## TRAPPC6B Trafficking protein particle complex subunit 6B in Homo sapiens (entries 1 to 194 of 389)

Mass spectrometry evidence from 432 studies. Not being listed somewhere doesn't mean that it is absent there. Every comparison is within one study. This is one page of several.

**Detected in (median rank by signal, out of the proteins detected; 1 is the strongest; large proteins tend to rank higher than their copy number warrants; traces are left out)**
occipital artery — rank 500 of 4200 (1 study)
temporal artery — rank 510 of 4200 (1 study)
NCI-H660 cells — rank 1700 of 9500 (1 study)
iPSC-derived dopaminergic neurons — rank 1600 of 8800 (1 study)
right ventricle myocardium — rank 900 of 2600 (1 study)
patient-derived tumoroids — rank 1500 of 6600 (1 study)
iPSC-derived midbrain progenitor cells — rank 1600 of 6700 (1 study)
white matter — rank 1700 of 6900 (1 study)
Purkinje cells — rank 1200 of 3400 (1 study)
2-cell embryo — rank 1700 of 6100 (1 study)
neurons — rank 1700 of 5800 (1 study)
MDA-MB-231-LM2 cells — rank 1700 of 5600 (1 study)
telencephalic organoids — rank 1900 of 5900 (1 study)
double-positive cells — rank 1900 of 5800 (1 study)
skin organoid epidermis — rank 2100 of 7100 (1 study)
pheochromocytoma cells — rank 1500 of 3600 (1 study)
JJN-3 cells — rank 2300 of 8400 (1 study)
SK-N-BE(2) cells — rank 2300 of 7600 (1 study)
germinal vesicle oocytes — rank 2100 of 6000 (1 study)
NCI-H929 cells — rank 2500 of 8500 (1 study)
kidney tubules — rank 1900 of 5000 (1 study)
iPSC-derived midbrain dopaminergic neurons — rank 2300 of 6800 (2 studies, 1700 to 2900)
frontal cortex — rank 2100 of 5500 (2 studies, 1600 to 2600)
induced neurons — rank 2300 of 6700 (4 studies, 1600 to 3100)
T cells — rank 2000 of 5100 (1 study)
iPSC-derived microglia — rank 2300 of 6700 (2 studies, 2100 to 2600)
Merkel cell carcinoma xenograft tumor (Homo sapiens with Mus musculus) — rank 3000 of 11000 (1 study)
testis — rank 2200 of 5700 (1 study)
blood platelets — rank 1800 of 3700 (2 studies)
parietal cortex — rank 1800 of 3700 (1 study)
pancreatic islets — rank 2500 of 6900 (1 study)
temporal cortex — rank 2200 of 5300 (1 study)
lung — rank 2900 of 8800 (3 studies, 2800 to 2900)
neutrophils — rank 2000 of 3900 (2 studies, 1800 to 2100)
SK-OV-3 cells — rank 2200 of 4800 (1 study)
hepatic progenitor cells — rank 1800 of 3400 (1 study)
medulloblastoma — rank 2900 of 8200 (1 study)
medulloblastoma tumor — rank 2900 of 8300 (1 study)
kidney cortex — rank 2500 of 6200 (1 study)
A431/CCKBR cells — rank 1900 of 3500 (1 study)
macrophages — rank 2000 of 3900 (1 study)
microglia — rank 2800 of 7200 (1 study)
intestinal organoid monolayers (Homo sapiens with microbial community) — rank 2600 of 6300 (1 study)
heart left ventricle — rank 2700 of 6800 (2 studies, 2400 to 3000)
thoracic aorta — rank 2700 of 6800 (1 study)
MIA PaCa-2 cells — rank 3100 of 8600 (1 study)
organotypic epidermis — rank 2700 of 6700 (1 study)
pelvis — rank 2400 of 5400 (1 study)
exocrine pancreas — rank 2700 of 6700 (1 study)
left atrium — rank 2400 of 5300 (1 study)
urothelial cells (Homo sapiens with BK polyomavirus) — rank 2900 of 7500 (1 study)
urothelial cells — rank 2900 of 7500 (1 study)
SaOS-2 cells — rank 2500 of 5400 (2 studies, 2300 to 2600)
blood neutrophils — rank 2200 of 4000 (6 studies, 1200 to 2700)
BT-474 cells — rank 2600 of 5800 (4 studies, 1900 to 4300)
stratum corneum — rank 2000 of 3500 (1 study)
SW1463 cells — rank 3200 of 8600 (1 study)
kidney tubular epithelial cells — rank 3300 of 9200 (1 study)
T47D cells — rank 2600 of 5600 (3 studies, 1700 to 3400)
T-ALL cells — rank 3000 of 7500 (1 study)
sensorimotor cortex — rank 2000 of 3200 (1 study)
fibroblasts (Homo sapiens with Human betaherpesvirus 5) — rank 2900 of 6900 (1 study)
middle temporal gyrus — rank 2000 of 3200 (1 study)
myocardium — rank 2700 of 6000 (1 study)
subcutaneous adipose tissue — rank 2200 of 3900 (1 study)
1321N1 cells — rank 3700 of 11000 (1 study)
colorectal cancer organoids — rank 2900 of 6400 (1 study)
mesangial cells — rank 3000 of 6800 (1 study)
iPSC-derived macrophages — rank 2600 of 5300 (3 studies, 2500 to 2800)
embryonic stem cells — rank 3300 of 8100 (4 studies, 1700 to 5600)
EBC-1 cells — rank 3000 of 7100 (1 study)
synovial membrane — rank 3000 of 7000 (1 study)
bone marrow plasma cells — rank 2800 of 5900 (1 study)
osteoblasts — rank 3100 of 7100 (1 study)
intestinal epithelial cell monolayers — rank 2700 of 5500 (1 study)
limbal epithelial stem cells — rank 2300 of 4100 (1 study)
cerebral cortex — rank 2700 of 5500 (4 studies, 2100 to 3800)
memory T cells — rank 2700 of 5500 (1 study)
adrenal gland — rank 3100 of 6900 (2 studies, 3000 to 3200)
THP-1 cells — rank 2900 of 6000 (3 studies, 2600 to 3600)
skin tumor — rank 3000 of 6500 (1 study)
KM12SM cells — rank 3100 of 6700 (1 study)
LNCaP cells — rank 3300 of 7700 (2 studies, 2400 to 4200)
ChiPS4 cells — rank 2300 of 3900 (1 study)
iPSC-derived neurons — rank 3100 of 6800 (4 studies, 2900 to 4300)
cerebral organoids — rank 3300 of 7500 (3 studies, 3200 to 4400)
choroid plexus organoids — rank 3000 of 6300 (1 study)
SK-BR-3 cells — rank 2800 of 5600 (1 study)
LP-1 cells — rank 3400 of 8100 (1 study)
ARPE-19 cells — rank 3400 of 8300 (1 study)
NCI-H23 cells — rank 3000 of 6100 (2 studies, 2400 to 3500)
mesenchymal stem cells — rank 3200 of 6900 (2 studies, 2400 to 3900)
kidney tubulointerstitium — rank 3100 of 6800 (1 study)
coronary artery smooth muscle cells — rank 2400 of 3800 (1 study)
PC-3 cells — rank 3300 of 7200 (4 studies, 2100 to 3800)
WaGa cells (Homo sapiens with Merkel cell polyomavirus) — rank 2500 of 4200 (1 study)
hippocampus — rank 2500 of 4100 (2 studies, 2300 to 2600)
pancreatic tumor — rank 3500 of 8200 (2 studies, 2400 to 4600)
bone marrow mesenchymal stem cells — rank 2900 of 5500 (2 studies, 2600 to 3100)
nasal mucosa — rank 2400 of 4000 (1 study)
CD34+ hematopoietic stem/progenitor cells — rank 3200 of 7000 (1 study)
synovial fibroblasts — rank 3000 of 6000 (1 study)
coronary artery endothelial cells — rank 2700 of 4800 (2 studies, 2400 to 3000)
valve interstitial cells — rank 3400 of 7600 (1 study)
SUM159PT cells — rank 2900 of 5600 (4 studies, 2400 to 3800)
vertebra — rank 3000 of 5700 (1 study)
CD4+ CAR-T cells — rank 2800 of 5100 (1 study)
Ishikawa cells — rank 3200 of 6800 (1 study)
Hs 578T cells — rank 2900 of 5500 (1 study)
vertebra bone marrow — rank 2900 of 5400 (1 study)
osteosarcoma cells — rank 3300 of 7100 (1 study)
pelvis bone marrow — rank 2900 of 5500 (1 study)
hESC-derived organoids — rank 3400 of 7200 (1 study)
293T cells — rank 3500 of 7600 (1 study)
OCI-Ly1 cells — rank 3500 of 7900 (1 study)
renal proximal tubular epithelial cells — rank 3500 of 7500 (1 study)
THP-1 macrophages — rank 3000 of 5500 (6 studies, 1800 to 4300)
293T cells (Homo sapiens with Severe acute respiratory syndrome coronavirus 2) — rank 3500 of 7600 (1 study)
stem cell-derived islets — rank 2700 of 4700 (1 study)
fibroblasts — rank 3000 of 5700 (4 studies, 2500 to 4700)
kidney — rank 3200 of 6400 (1 study)
lymphoma cell lines — rank 3800 of 9100 (1 study)
heart — rank 2600 of 4200 (1 study)
Huh1 cells — rank 3100 of 5900 (2 studies, 2500 to 3700)
articular chondrocytes — rank 3400 of 7200 (1 study)
melanoma — rank 3500 of 7300 (3 studies, 3200 to 3800)
giant cell tumor of bone cells — rank 3400 of 7000 (1 study)
LX-2 cells — rank 3500 of 7300 (2 studies, 3200 to 3800)
SK-MEL-28 cells — rank 4200 of 11000 (1 study)
MFM223 and MDA-MB-231 cells — rank 3400 of 6900 (1 study)
SNU-C5 cells (Homo sapiens with Escherichia coli) — rank 3900 of 9100 (1 study)
renal proximal tubular epithelial cells (Homo sapiens with BK polyomavirus) — rank 3500 of 7500 (1 study)
leukemic stem/progenitor cells — rank 3600 of 7800 (1 study)
Jurkat cells — rank 3400 of 7100 (10 studies, middle half 2900 to 4600)
esophagus — rank 3200 of 6000 (1 study)
iPSC-derived endothelial cells — rank 3400 of 6700 (1 study)
right atrium — rank 3000 of 5200 (2 studies, 2500 to 3400)
naive T cells — rank 3000 of 5400 (1 study)
skin-derived mast cells — rank 2600 of 4100 (1 study)
trophectoderm-like cells — rank 3800 of 8600 (1 study)
mobilized peripheral blood CD34+ cells — rank 3800 of 8300 (1 study)
prostate cancer organoids — rank 3500 of 7100 (1 study)
premotor cortex — rank 2500 of 3700 (1 study)
iPSC-derived retinal pigment epithelium — rank 3600 of 7600 (1 study)
MDA-MB-231 cells — rank 3300 of 6200 (13 studies, middle half 2800 to 4100)
glioblastoma — rank 3800 of 8300 (2 studies, 3700 to 3900)
HepAD38 cells — rank 2800 of 4400 (1 study)
BT-20 cells — rank 3800 of 8100 (1 study)
CHME3 cells — rank 2600 of 3800 (1 study)
foreskin fibroblasts — rank 3600 of 7200 (1 study)
HepG2 cells — rank 3600 of 7400 (14 studies, middle half 2800 to 4200)
anterior lens capsule — rank 3100 of 5500 (1 study)
OPM-2 cells — rank 3800 of 8100 (1 study)
SNU-C5 cells — rank 3800 of 8000 (1 study)
H460 cells — rank 3500 of 6500 (1 study)
LS180 cells — rank 4500 of 11000 (1 study)
SW480 cells — rank 3800 of 7700 (4 studies, 3300 to 5600)
MV4-11 cells — rank 3700 of 7400 (3 studies, 3400 to 4600)
cultured adipocytes — rank 3400 of 6000 (1 study)
NCI-H2030 cells — rank 3300 of 5600 (2 studies, 3100 to 3400)
ES-2 cells — rank 3000 of 4800 (1 study)
neural progenitor cells — rank 3600 of 6700 (2 studies, 2900 to 4200)
AML cells — rank 3600 of 6600 (1 study)
lung microvascular endothelial cells — rank 3000 of 4600 (1 study)
NB1 cells — rank 4000 of 8300 (2 studies, 3600 to 4400)
bone marrow mesenchymal stromal cells — rank 3400 of 5800 (1 study)
A375 cells — rank 3900 of 8000 (4 studies, 3400 to 5300)
CD8+ CAR-T cells — rank 3500 of 6400 (1 study)
left ventricle — rank 3500 of 6200 (3 studies, 2600 to 3600)
MEG-01 cells — rank 3800 of 7300 (2 studies, 2700 to 4800)
substantia nigra — rank 3200 of 5200 (1 study)
lung adenocarcinoma cells — rank 3700 of 7100 (2 studies, 3500 to 3900)
monocyte-derived macrophages — rank 3400 of 5800 (3 studies, 2800 to 3900)
MRC-5 cells — rank 3400 of 5900 (1 study)
cortical organoids — rank 3500 of 6100 (1 study)
jejunal enterocytes — rank 3500 of 6200 (1 study)
peripheral blood mononuclear cells — rank 3500 of 6300 (3 studies, 2600 to 4200)
gingival fibroblasts (Homo sapiens with Human alphaherpesvirus 1) — rank 3200 of 5200 (1 study)
exocrine pancreas parenchyma — rank 3400 of 5900 (1 study)
bronchoalveolar lavage fluid — rank 3100 of 4600 (1 study)
Caco-2 cells (Homo sapiens with Severe acute respiratory syndrome coronavirus 2) — rank 3900 of 7400 (1 study)
MCF-7 cells — rank 3900 of 7300 (12 studies, middle half 3300 to 4100)
blastocyst — rank 3500 of 5800 (1 study)
iPSC-derived cardiomyocytes — rank 4800 of 11000 (1 study)
MRC-5 cells (Homo sapiens with Simian adenovirus Y25 with Severe acute respiratory syndrome coronavirus 2) — rank 3500 of 5900 (1 study)
embryoid bodies — rank 3900 of 7200 (1 study)
pancreatic duct-like organoids — rank 3300 of 5200 (2 studies, 2700 to 3900)
skull — rank 3300 of 5100 (1 study)
Huh7 cells (Homo sapiens with Severe acute respiratory syndrome coronavirus 2) — rank 4000 of 7600 (1 study)
AGS cells — rank 3300 of 5300 (3 studies, 3200 to 3400)
JeKo-1 cells — rank 3400 of 5500 (1 study)
craniopharyngioma — rank 3400 of 5300 (1 study)
PSN1 cells — rank 4400 of 8900 (1 study)
hepatic stellate cells — rank 3700 of 6400 (1 study)